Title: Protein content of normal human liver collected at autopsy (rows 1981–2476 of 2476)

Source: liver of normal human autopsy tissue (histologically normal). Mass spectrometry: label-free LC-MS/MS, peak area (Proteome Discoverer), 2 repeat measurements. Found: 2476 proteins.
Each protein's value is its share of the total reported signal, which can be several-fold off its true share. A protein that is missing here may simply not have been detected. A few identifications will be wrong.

SUGT1: 11 ppm, seen in 1 of 2; GMFB: 11 ppm, seen in 1 of 2; SURF1: 11 ppm; GNAQ: 11 ppm; PAPSS1: 11 ppm, seen in 1 of 2; PLEK: 10 ppm; ABCC2: 10 ppm; PPL: 10 ppm, seen in 1 of 2; KCTD12: 10 ppm, seen in 1 of 2; AKT1: 10 ppm; ARHGEF10L: 10 ppm; TNC: 10 ppm; PHKG2: 10 ppm; WDR17: 10 ppm, seen in 1 of 2; KANK2: 10 ppm, seen in 1 of 2; USP9X: 10 ppm; SMIM20: 10 ppm, seen in 1 of 2; CUL4A: 10 ppm; ELOB: 10 ppm, seen in 1 of 2; FLII: 10 ppm; C8A: 10 ppm, seen in 1 of 2.
PFKM: 10 ppm, seen in 1 of 2; PPM1A: 10 ppm; AKT2: 10 ppm; CRKL: 10 ppm; ARRB1: 10 ppm, seen in 1 of 2; LIPA: 10 ppm; NUDCD2: 10 ppm; GSDMD: 9.9 ppm, seen in 1 of 2; FKBP8: 9.9 ppm; EML2: 9.9 ppm, seen in 1 of 2; DNM1L: 9.8 ppm; CYBB: 9.8 ppm, seen in 1 of 2; PEX14: 9.8 ppm, seen in 1 of 2; QNG1: 9.8 ppm; GOLGA1: 9.8 ppm, seen in 1 of 2; LDAH: 9.7 ppm, seen in 1 of 2; ATP5IF1: 9.7 ppm, seen in 1 of 2; SLC37A4: 9.7 ppm; TTLL12: 9.7 ppm; TSN: 9.7 ppm; RPA1: 9.7 ppm, seen in 1 of 2.
MAN2A1: 9.7 ppm; FARSB: 9.6 ppm, seen in 1 of 2; ECPAS: 9.6 ppm; ARSD: 9.6 ppm; PI4KA: 9.6 ppm; NT5C2: 9.6 ppm, seen in 1 of 2; TSPAN8: 9.5 ppm, seen in 1 of 2; DYSF: 9.5 ppm; BTD: 9.5 ppm, seen in 1 of 2; VAV2: 9.5 ppm; TRIM28: 9.5 ppm; DNPEP: 9.5 ppm; HCK: 9.4 ppm, seen in 1 of 2; FYN: 9.4 ppm, seen in 1 of 2; SRC: 9.4 ppm, seen in 1 of 2; YES1: 9.4 ppm, seen in 1 of 2; LYN: 9.4 ppm, seen in 1 of 2; ASPSCR1: 9.4 ppm; COMMD3: 9.4 ppm, seen in 1 of 2; NUDC: 9.4 ppm, seen in 1 of 2; CAMK1: 9.3 ppm.
MECP2: 9.3 ppm, seen in 1 of 2; LIN7C: 9.3 ppm, seen in 1 of 2; GCLM: 9.2 ppm, seen in 1 of 2; MAGT1: 9.2 ppm, seen in 1 of 2; EMD: 9.1 ppm; CSNK2B: 9.1 ppm, seen in 1 of 2; MAST3: 9 ppm, seen in 1 of 2; VAMP8: 9 ppm; METAP2: 9 ppm; HMGB2: 8.9 ppm; SKIC8: 8.9 ppm, seen in 1 of 2; C7: 8.9 ppm, seen in 1 of 2; CORO7: 8.9 ppm, seen in 1 of 2; AUH: 8.9 ppm, seen in 1 of 2; STX12: 8.9 ppm, seen in 1 of 2; LCN2: 8.9 ppm, seen in 1 of 2; CTBP1: 8.8 ppm, seen in 1 of 2; MCU: 8.8 ppm, seen in 1 of 2; FAM120A: 8.8 ppm; SLIRP: 8.8 ppm, seen in 1 of 2; RTN4IP1: 8.8 ppm.
SQLE: 8.8 ppm, seen in 1 of 2; PYURF: 8.8 ppm; TIMM44: 8.8 ppm; C6: 8.8 ppm; SEC24B: 8.8 ppm; HYDIN: 8.7 ppm; G3BP1: 8.7 ppm; PPIL3: 8.7 ppm; SBDS: 8.6 ppm; C1S: 8.6 ppm; ATPAF2: 8.6 ppm; NTMT1: 8.5 ppm, seen in 1 of 2; TBC1D15: 8.5 ppm, seen in 1 of 2; ANP32E: 8.5 ppm, seen in 1 of 2; PPT1: 8.5 ppm; LGALS9: 8.5 ppm; NFU1: 8.4 ppm, seen in 1 of 2; ACBD5: 8.4 ppm; PNPLA6: 8.3 ppm; PDLIM2: 8.3 ppm; CDK5RAP3: 8.3 ppm, seen in 1 of 2.
PPP5C: 8.3 ppm, seen in 1 of 2; DRG2: 8.3 ppm; NCEH1: 8.3 ppm, seen in 1 of 2; PLIN2: 8.3 ppm, seen in 1 of 2; NRAS: 8.2 ppm, seen in 1 of 2; LMF2: 8.2 ppm, seen in 1 of 2; EIF3D: 8.1 ppm, seen in 1 of 2; SFXN5: 8.1 ppm, seen in 1 of 2; UBA5: 8.1 ppm, seen in 1 of 2; UFD1: 8.1 ppm, seen in 1 of 2; ABCB10: 8 ppm; DGLUCY: 8 ppm; AIF1: 8 ppm, seen in 1 of 2; CYP2J2: 8 ppm, seen in 1 of 2; ADPGK: 8 ppm, seen in 1 of 2; ADIRF: 8 ppm, seen in 1 of 2; GMDS: 7.9 ppm, seen in 1 of 2; MMAA: 7.9 ppm, seen in 1 of 2; MAPK9: 7.9 ppm; MAPK10: 7.9 ppm; UAP1L1: 7.8 ppm, seen in 1 of 2.
MINPP1: 7.8 ppm, seen in 1 of 2; EMC2: 7.8 ppm; RO60: 7.8 ppm, seen in 1 of 2; TMX4: 7.7 ppm; TACO1: 7.7 ppm; FCSK: 7.7 ppm; TWF1: 7.7 ppm, seen in 1 of 2; VASP: 7.7 ppm; CFHR5: 7.7 ppm, seen in 1 of 2; PRSS3: 7.7 ppm, seen in 1 of 2; PHPT1: 7.7 ppm; MYO19: 7.7 ppm; CSDE1: 7.6 ppm, seen in 1 of 2; AGRN: 7.6 ppm; EIF4E: 7.6 ppm, seen in 1 of 2; NUDT16: 7.6 ppm; PUF60: 7.6 ppm, seen in 1 of 2; RIPK1: 7.6 ppm; PPP2R2C: 7.6 ppm; STEAP4: 7.5 ppm, seen in 1 of 2; TIMM50: 7.5 ppm.
MYOF: 7.5 ppm; VPS25: 7.5 ppm; IGHV6-1: 7.5 ppm; AKAP12: 7.5 ppm; DYNC1I2: 7.4 ppm, seen in 1 of 2; ANXA3: 7.4 ppm, seen in 1 of 2; TNPO1: 7.4 ppm, seen in 1 of 2; SELENOO: 7.4 ppm; SUSD2: 7.4 ppm, seen in 1 of 2; RTCA: 7.4 ppm; PPP2R5D: 7.4 ppm; PPP2R5C: 7.4 ppm; NAAA: 7.3 ppm, seen in 1 of 2; D2HGDH: 7.2 ppm; RBKS: 7.2 ppm, seen in 1 of 2; ICAM1: 7.2 ppm, seen in 1 of 2; ALG5: 7.1 ppm, seen in 1 of 2; TMOD3: 7.1 ppm, seen in 1 of 2; COG5: 7.1 ppm, seen in 1 of 2; RCC1: 7.1 ppm, seen in 1 of 2; SF3B1: 7.1 ppm, seen in 1 of 2.
CUL5: 7 ppm; RPS27L: 7 ppm, seen in 1 of 2; NBAS: 7 ppm, seen in 1 of 2; VPS36: 7 ppm, seen in 1 of 2; CIAO1: 7 ppm; IARS2: 7 ppm; UCHL5: 7 ppm; HSD3B7: 7 ppm, seen in 1 of 2; ERLEC1: 7 ppm, seen in 1 of 2; TNPO3: 6.9 ppm, seen in 1 of 2; CC2D2B: 6.9 ppm, seen in 1 of 2; FBXO22: 6.9 ppm; TMEM97: 6.9 ppm, seen in 1 of 2; EFHD2: 6.9 ppm; FNTA: 6.8 ppm, seen in 1 of 2; CPVL: 6.8 ppm; CUL1: 6.8 ppm, seen in 1 of 2; SLC25A24: 6.8 ppm, seen in 1 of 2; STAB2: 6.8 ppm, seen in 1 of 2; TOR1AIP2: 6.8 ppm, seen in 1 of 2; PMVK: 6.7 ppm.
EIF5B: 6.6 ppm, seen in 1 of 2; DYNC1LI1: 6.5 ppm, seen in 1 of 2; SMYD5: 6.5 ppm, seen in 1 of 2; SARS2: 6.5 ppm, seen in 1 of 2; TLR8: 6.5 ppm, seen in 1 of 2; PSMF1: 6.5 ppm, seen in 1 of 2; PFDN5: 6.5 ppm, seen in 1 of 2; SNX4: 6.4 ppm, seen in 1 of 2; MAPK14: 6.4 ppm, seen in 1 of 2; PSPC1: 6.4 ppm; OS9: 6.4 ppm, seen in 1 of 2; KPNA4: 6.4 ppm; TM9SF4: 6.3 ppm, seen in 1 of 2; APPL1: 6.3 ppm, seen in 1 of 2; MPI: 6.3 ppm, seen in 1 of 2; SLC39A7: 6.3 ppm, seen in 1 of 2; C2orf72: 6.3 ppm; ERH: 6.3 ppm, seen in 1 of 2; IGHV1-2: 6.2 ppm, seen in 1 of 2; IGHV1-18: 6.2 ppm, seen in 1 of 2; PCNA: 6.2 ppm.
ARFIP1: 6.2 ppm; SCRIB: 6.2 ppm, seen in 1 of 2; PIGK: 6.1 ppm; RALY: 6.1 ppm; UBAP2L: 6.1 ppm, seen in 1 of 2; CFHR1: 6.1 ppm; RAB3GAP2: 6 ppm, seen in 1 of 2; RHOT2: 6 ppm, seen in 1 of 2; DBNL: 6 ppm, seen in 1 of 2; C2: 6 ppm, seen in 1 of 2; APOL3: 5.9 ppm, seen in 1 of 2; PLOD1: 5.9 ppm, seen in 1 of 2; MRPL39: 5.9 ppm, seen in 1 of 2; AGPS: 5.9 ppm; NHEJ1: 5.9 ppm, seen in 1 of 2; LANCL2: 5.9 ppm; VPS26C: 5.8 ppm, seen in 1 of 2; CLPTM1L: 5.8 ppm; SEPSECS: 5.8 ppm, seen in 1 of 2; OXA1L: 5.8 ppm, seen in 1 of 2; ECSIT: 5.8 ppm, seen in 1 of 2.
KPNA3: 5.8 ppm, seen in 1 of 2; OCLN: 5.8 ppm, seen in 1 of 2; PALM3: 5.8 ppm, seen in 1 of 2; CYB5R2: 5.8 ppm, seen in 1 of 2; EIF2B2: 5.7 ppm, seen in 1 of 2; MTOR: 5.6 ppm, seen in 1 of 2; OAS2: 5.6 ppm, seen in 1 of 2; AGO1: 5.6 ppm, seen in 1 of 2; AK4: 5.6 ppm, seen in 1 of 2; OLA1: 5.6 ppm, seen in 1 of 2; EGFR: 5.6 ppm, seen in 1 of 2; ARHGEF7: 5.6 ppm, seen in 1 of 2; LSP1: 5.5 ppm, seen in 1 of 2; LYPLAL1: 5.5 ppm, seen in 1 of 2; REXO2: 5.5 ppm; CASK: 5.5 ppm; ADPRS: 5.5 ppm, seen in 1 of 2; LIN7A: 5.5 ppm, seen in 1 of 2; DNAH1: 5.4 ppm, seen in 1 of 2; RABGGTB: 5.4 ppm, seen in 1 of 2; ABCC3: 5.4 ppm.
MEMO1: 5.4 ppm, seen in 1 of 2; GOLT1B: 5.4 ppm, seen in 1 of 2; C8B: 5.4 ppm; DNAJC25: 5.3 ppm, seen in 1 of 2; OSBPL11: 5.3 ppm, seen in 1 of 2; OSBPL10: 5.3 ppm, seen in 1 of 2; RMND1: 5.3 ppm; SORL1: 5.3 ppm, seen in 1 of 2; HECTD3: 5.3 ppm; ABCB11: 5.3 ppm, seen in 1 of 2; POLR2C: 5.2 ppm; AP1G2: 5.2 ppm, seen in 1 of 2; GIMAP4: 5.2 ppm; ABCB8: 5.2 ppm, seen in 1 of 2; MRPL21: 5.1 ppm, seen in 1 of 2; RDH14: 5.1 ppm, seen in 1 of 2; STXBP3: 5.1 ppm, seen in 1 of 2; PAK2: 5.1 ppm; FNDC3A: 5.1 ppm, seen in 1 of 2; SCARB1: 5.1 ppm, seen in 1 of 2; AP3S1: 5 ppm, seen in 1 of 2.
TMCO1: 5 ppm, seen in 1 of 2; TOR1B: 5 ppm, seen in 1 of 2; TOR1AIP1: 5 ppm, seen in 1 of 2; PPP6R2: 5 ppm, seen in 1 of 2; EPN1: 5 ppm; MAP2K3: 5 ppm, seen in 1 of 2; STAT6: 5 ppm, seen in 1 of 2; GFM1: 5 ppm, seen in 1 of 2; HMCN1: 4.9 ppm, seen in 1 of 2; SKIC2: 4.9 ppm, seen in 1 of 2; DHRS11: 4.9 ppm, seen in 1 of 2; KIF13B: 4.9 ppm, seen in 1 of 2; PLXNB2: 4.8 ppm, seen in 1 of 2; CACYBP: 4.8 ppm, seen in 1 of 2; OSBPL5: 4.8 ppm, seen in 1 of 2; PDCD5: 4.8 ppm, seen in 1 of 2; ITGA5: 4.8 ppm, seen in 1 of 2; TPRKB: 4.8 ppm, seen in 1 of 2; OGA: 4.7 ppm, seen in 1 of 2; CHMP5: 4.7 ppm, seen in 1 of 2; ARL3: 4.7 ppm, seen in 1 of 2.
CFHR2: 4.7 ppm, seen in 1 of 2; DHRSX: 4.7 ppm, seen in 1 of 2; MSRB2: 4.7 ppm, seen in 1 of 2; PDHX: 4.6 ppm, seen in 1 of 2; SCYL1: 4.6 ppm, seen in 1 of 2; USP15: 4.6 ppm; SF3B4: 4.5 ppm, seen in 1 of 2; TAF5: 4.5 ppm, seen in 1 of 2; MOCS2: 4.5 ppm, seen in 1 of 2; BCLAF1: 4.5 ppm; ACOT9: 4.4 ppm, seen in 1 of 2; ACAD10: 4.4 ppm, seen in 1 of 2; ITPA: 4.4 ppm, seen in 1 of 2; RPS6KB1: 4.4 ppm, seen in 1 of 2; RPS6KB2: 4.4 ppm, seen in 1 of 2; AKT3: 4.4 ppm, seen in 1 of 2; CC2D1A: 4.4 ppm, seen in 1 of 2; LARS1: 4.4 ppm, seen in 1 of 2; RHOT1: 4.4 ppm; SNX27: 4.4 ppm, seen in 1 of 2; NECAP1: 4.4 ppm, seen in 1 of 2.
RELA: 4.3 ppm, seen in 1 of 2; TJP2: 4.3 ppm, seen in 1 of 2; MRPL12: 4.3 ppm, seen in 1 of 2; ELMOD2: 4.3 ppm, seen in 1 of 2; ADAM10: 4.3 ppm, seen in 1 of 2; SEC23B: 4.2 ppm, seen in 1 of 2; TOP2B: 4.2 ppm, seen in 1 of 2; DHRS7B: 4.2 ppm, seen in 1 of 2; STAB1: 4.2 ppm, seen in 1 of 2; HGS: 4.2 ppm, seen in 1 of 2; NASP: 4.2 ppm; COPS2: 4.2 ppm; PGP: 4.2 ppm, seen in 1 of 2; BLVRA: 4.2 ppm, seen in 1 of 2; G3BP2: 4.1 ppm, seen in 1 of 2; UFC1: 4.1 ppm, seen in 1 of 2; ITGAM: 4.1 ppm, seen in 1 of 2; ARAF: 4.1 ppm, seen in 1 of 2; LLGL2: 4.1 ppm, seen in 1 of 2; UBR4: 4 ppm; HNRNPUL2: 4 ppm, seen in 1 of 2.
WDR33: 4 ppm; PDF: 4 ppm; PARP9: 4 ppm, seen in 1 of 2; PPP2R5A: 4 ppm, seen in 1 of 2; MASP1: 4 ppm; CARS1: 4 ppm; COMTD1: 3.9 ppm, seen in 1 of 2; EEFSEC: 3.9 ppm, seen in 1 of 2; IRGQ: 3.9 ppm; CFAP46: 3.9 ppm, seen in 1 of 2; SP100: 3.9 ppm, seen in 1 of 2; PRCP: 3.9 ppm, seen in 1 of 2; RENBP: 3.9 ppm, seen in 1 of 2; USP7: 3.8 ppm, seen in 1 of 2; GHDC: 3.8 ppm, seen in 1 of 2; FERMT3: 3.8 ppm, seen in 1 of 2; CPSF6: 3.8 ppm; IPO4: 3.8 ppm; MGAT1: 3.8 ppm, seen in 1 of 2; OPA3: 3.8 ppm, seen in 1 of 2; EPB41L2: 3.7 ppm, seen in 1 of 2.
PIGS: 3.7 ppm; MON2: 3.7 ppm; GRIPAP1: 3.7 ppm, seen in 1 of 2; LRRC40: 3.7 ppm, seen in 1 of 2; PPP1R7: 3.7 ppm, seen in 1 of 2; EIF2B5: 3.6 ppm, seen in 1 of 2; RAP2B: 3.6 ppm, seen in 1 of 2; SACM1L: 3.6 ppm, seen in 1 of 2; ARMC1: 3.6 ppm, seen in 1 of 2; PDS5B: 3.6 ppm, seen in 1 of 2; PDS5A: 3.6 ppm, seen in 1 of 2; CAPN5: 3.6 ppm, seen in 1 of 2; FAM114A2: 3.6 ppm, seen in 1 of 2; SRSF11: 3.5 ppm, seen in 1 of 2; PROS1: 3.5 ppm, seen in 1 of 2; HABP2: 3.5 ppm, seen in 1 of 2; CPN2: 3.4 ppm, seen in 1 of 2; PDK2: 3.4 ppm, seen in 1 of 2; HLA-DRA: 3.4 ppm, seen in 1 of 2; ILK: 3.4 ppm; RAPH1: 3.4 ppm, seen in 1 of 2.
RPRD1B: 3.4 ppm, seen in 1 of 2; TRAM1: 3.4 ppm, seen in 1 of 2; PPM1F: 3.4 ppm, seen in 1 of 2; G6PC1: 3.3 ppm; PRMT5: 3.3 ppm; THNSL1: 3.3 ppm, seen in 1 of 2; CLPP: 3.3 ppm, seen in 1 of 2; BCHE: 3.3 ppm, seen in 1 of 2; FAM25A: 3.3 ppm, seen in 1 of 2; CASP6: 3.2 ppm; YBX1: 3.2 ppm; ACBD3: 3.2 ppm; XPO7: 3.2 ppm, seen in 1 of 2; CTSL: 3.1 ppm, seen in 1 of 2; CACNA2D1: 3.1 ppm, seen in 1 of 2; CIRBP: 3.1 ppm, seen in 1 of 2; STX8: 3.1 ppm, seen in 1 of 2; MRPL13: 3.1 ppm, seen in 1 of 2; MDP1: 3 ppm, seen in 1 of 2; VPS13C: 3 ppm, seen in 1 of 2; ARFGEF2: 3 ppm, seen in 1 of 2.
ARFGEF1: 3 ppm, seen in 1 of 2; PTPMT1: 3 ppm, seen in 1 of 2; CSNK2A1: 2.9 ppm, seen in 1 of 2; MTX1: 2.9 ppm, seen in 1 of 2; ZMPSTE24: 2.9 ppm, seen in 1 of 2; NDUFAF7: 2.9 ppm, seen in 1 of 2; SMNDC1: 2.9 ppm, seen in 1 of 2; FTO: 2.8 ppm, seen in 1 of 2; GOLIM4: 2.8 ppm, seen in 1 of 2; HECTD1: 2.8 ppm, seen in 1 of 2; HIP1R: 2.7 ppm, seen in 1 of 2; CYP4V2: 2.7 ppm, seen in 1 of 2; NAA15: 2.7 ppm, seen in 1 of 2; WASHC5: 2.6 ppm, seen in 1 of 2; PBXIP1: 2.6 ppm, seen in 1 of 2; WDR77: 2.6 ppm, seen in 1 of 2; P3H1: 2.6 ppm, seen in 1 of 2; STRBP: 2.5 ppm, seen in 1 of 2; GORASP2: 2.5 ppm, seen in 1 of 2; SEC24A: 2.5 ppm, seen in 1 of 2; IAH1: 2.5 ppm, seen in 1 of 2.
GMPR: 2.5 ppm, seen in 1 of 2; ETFRF1: 2.5 ppm, seen in 1 of 2; CYP20A1: 2.5 ppm, seen in 1 of 2; NOL3: 2.4 ppm, seen in 1 of 2; PITPNB: 2.4 ppm, seen in 1 of 2; LARP1B: 2.3 ppm, seen in 1 of 2; COLGALT1: 2.3 ppm, seen in 1 of 2; LNPK: 2.3 ppm, seen in 1 of 2; PTER: 2.3 ppm, seen in 1 of 2; ME2: 2.3 ppm, seen in 1 of 2; DNAJA2: 2.2 ppm, seen in 1 of 2; CTTN: 2.2 ppm, seen in 1 of 2; NAGS: 2.2 ppm, seen in 1 of 2; LARS2: 2.2 ppm, seen in 1 of 2; GLG1: 2.1 ppm; DOP1B: 2.1 ppm, seen in 1 of 2; HSPBP1: 2.1 ppm, seen in 1 of 2; TNPO2: 2.1 ppm, seen in 1 of 2; TMOD1: 2.1 ppm, seen in 1 of 2; VAC14: 2.1 ppm, seen in 1 of 2; SCYL2: 2.1 ppm, seen in 1 of 2.
NARS1: 2 ppm, seen in 1 of 2; LMO7: 2 ppm, seen in 1 of 2; CTNNBL1: 2 ppm, seen in 1 of 2; CTPS2: 2 ppm, seen in 1 of 2; CLIP1: 1.9 ppm, seen in 1 of 2; CSNK1A1: 1.9 ppm, seen in 1 of 2; SCO2: 1.9 ppm, seen in 1 of 2; CHMP4B: 1.9 ppm, seen in 1 of 2; DMAC2L: 1.9 ppm, seen in 1 of 2; QKI: 1.9 ppm, seen in 1 of 2; ADSS2: 1.9 ppm, seen in 1 of 2; MAIP1: 1.8 ppm, seen in 1 of 2; DUSP23: 1.8 ppm, seen in 1 of 2; ARFGAP2: 1.8 ppm, seen in 1 of 2; CCDC22: 1.8 ppm, seen in 1 of 2; TMED1: 1.7 ppm, seen in 1 of 2; SLC27A3: 1.7 ppm, seen in 1 of 2; GOLGB1: 1.7 ppm, seen in 1 of 2; CLMN: 1.7 ppm, seen in 1 of 2; SPAG9: 1.6 ppm, seen in 1 of 2; NUCKS1: 1.6 ppm, seen in 1 of 2.
SIAE: 1.6 ppm, seen in 1 of 2; OAT: 1.6 ppm, seen in 1 of 2; NUP88: 1.6 ppm, seen in 1 of 2; JMJD7: 1.6 ppm, seen in 1 of 2; UBA3: 1.6 ppm, seen in 1 of 2; HMGN2: 1.6 ppm, seen in 1 of 2; FOXRED1: 1.5 ppm, seen in 1 of 2; RNF170: 1.5 ppm, seen in 1 of 2; JAGN1: 1.5 ppm, seen in 1 of 2; CCNY: 1.5 ppm, seen in 1 of 2; EFR3A: 1.5 ppm, seen in 1 of 2; ROCK2: 1.4 ppm, seen in 1 of 2; ROCK1: 1.4 ppm, seen in 1 of 2; SLC13A2: 1.4 ppm, seen in 1 of 2; NOP58: 1.4 ppm, seen in 1 of 2; WASF2: 1.3 ppm, seen in 1 of 2; CUL2: 1.3 ppm, seen in 1 of 2; STXBP2: 1.2 ppm, seen in 1 of 2; RAD50: 1.1 ppm, seen in 1 of 2; GFER: 1.1 ppm, seen in 1 of 2; IL27RA: 1 ppm, seen in 1 of 2.
DOCK4: 1 ppm, seen in 1 of 2; DNAH8: 0.93 ppm, seen in 1 of 2; TRIM71: 0.92 ppm, seen in 1 of 2; SMCHD1: 0.92 ppm, seen in 1 of 2; MICAL2: 0.88 ppm, seen in 1 of 2; MUC19: 0.84 ppm, seen in 1 of 2; SYVN1: 0.79 ppm, seen in 1 of 2; CHMP7: 0.78 ppm, seen in 1 of 2; EHBP1: 0.73 ppm, seen in 1 of 2; ERG28: 0.72 ppm, seen in 1 of 2; RWDD1: 0.64 ppm, seen in 1 of 2; PRPF31: 0.61 ppm, seen in 1 of 2; DIAPH2: 0.31 ppm, seen in 1 of 2.